## GTF3C5 – Ral transcription factor IIIC subunit 5 in Sus scrofa [A0A287A381]

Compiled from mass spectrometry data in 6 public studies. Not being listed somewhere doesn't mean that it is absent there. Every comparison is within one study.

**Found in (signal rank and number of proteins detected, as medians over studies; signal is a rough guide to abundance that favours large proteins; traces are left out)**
  granulosa cells	no. 1700 of 3100 (1 study)
  pituitary gland	no. 3700 of 6400 (1 study)
  pancreas	no. 3700 of 6500 (2 studies, 3100 to 4300)
  lung	no. 4100 of 6100 (1 study)
  pancreatic ductal organoids	no. 5200 of 8300 (1 study)